# test-1, Vertebrate proteoglycan TESTican homolog, Caenorhabditis elegans

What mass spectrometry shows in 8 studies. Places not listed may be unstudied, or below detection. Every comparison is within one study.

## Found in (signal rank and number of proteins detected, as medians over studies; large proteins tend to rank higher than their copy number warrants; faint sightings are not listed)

* young adult — #1900 of 4900 (1 study)
* whole body — #2200 of 4900 (2 studies, 1800 to 2600)
* whole animal — #3200 of 5200 (2 studies, 2600 to 3800)

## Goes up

* whole wild-type Caenorhabditis elegans worms grown on E. coli | metformin (100 mM) vs untreated, in wild-type worms | 1.5x (n=3)

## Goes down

* whole L1 larvae of Caenorhabditis elegans lin-52(n771) mutants | UV-B (60 mJ/cm2, 6 h) vs mock treatment | 1.7x (n=5)
* whole adult C. elegans worms | day 15 vs day 1 of adulthood, wild type | 3.5x (n=4)
* whole adult Caenorhabditis elegans worms fed E. coli HT115 | adult day 12 vs adult day 2, both control RNAi | 11x (n=5)